Title: Dusp22 (Dual specificity protein phosphatase 22), Mus musculus

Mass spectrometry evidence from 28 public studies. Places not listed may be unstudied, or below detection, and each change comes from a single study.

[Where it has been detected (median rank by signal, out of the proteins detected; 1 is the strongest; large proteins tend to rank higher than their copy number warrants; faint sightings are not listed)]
saliva | no. 1200 of 2700 (1 study)
peritoneal macrophages | no. 2700 of 6800 (1 study)
paw skin | no. 2800 of 6900 (2 studies, 2300 to 3300)
bone marrow inflammatory monocytes | no. 4000 of 6700 (1 study)
BV-2 cells | no. 4400 of 8100 (1 study)
NIH-3T3 cells | no. 4000 of 6800 (1 study)
round spermatids | no. 3600 of 5200 (1 study)
bone marrow-derived macrophages | no. 4500 of 8000 (2 studies, 4300 to 4800)
gonadal white adipocytes | no. 4500 of 7600 (1 study)
IMG microglial cells | no. 4800 of 8100 (1 study)
J774A.1 cells | no. 4100 of 5900 (1 study)
splenic red pulp macrophages | no. 4400 of 6400 (1 study)
immortalized bone marrow-derived macrophages | no. 4300 of 6300 (1 study)
kidney | no. 4600 of 6700 (3 studies, 4100 to 5500)
brown adipose tissue | no. 5100 of 7900 (1 study)
visceral adipose tissue | no. 5500 of 8700 (1 study)
subcutaneous adipose tissue | no. 5500 of 8700 (1 study)
microglia | no. 5300 of 7800 (2 studies, 4100 to 6400)
liver | no. 6000 of 8600 (3 studies, 440 to 6200)
brain | no. 6200 of 9100 (2 studies, 5800 to 6600)

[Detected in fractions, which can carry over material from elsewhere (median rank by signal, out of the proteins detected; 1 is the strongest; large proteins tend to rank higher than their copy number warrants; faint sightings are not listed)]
striatum, synaptosomes | no. 1100 of 7800 (1 study)

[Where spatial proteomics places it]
cytoplasm | liver

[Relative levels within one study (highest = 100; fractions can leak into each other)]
BV-2 cells 100, microglia 22
paw skin 100, sciatic nerve 42, dorsal root ganglion 36, dorsal spinal cord 33

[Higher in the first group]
brain of C57BL/6J mice | 4 weeks vs 1 week of age | 2.3× (n=9)
kidney of C57BL/6J mice | 4 weeks vs 1 week of age | 2× (n=10)
kidney of male mice | ischemia-reperfusion injury vs sham, both on control diet | 1.9× (n=3)

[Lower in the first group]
B cells purified from lymph nodes of adult C57BL/6 mice | anti-IgM + anti-CD40 + IL-4 (40 h) vs naive | 1.8× (n=3)
allograft tumors of mouse melanoma cells grown in C57BL/6 mice | Ndufs4 knockout vs non-targeting control | 1.3× (n=4)
CD11b-positive microglia isolated from cerebrum of mice | APP NL-G-F knock-in vs wild type, 12 months old | 1.9× (n=3)

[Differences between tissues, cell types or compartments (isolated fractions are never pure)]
Mus musculus | kidney vs brain | 1.5× higher (n=2)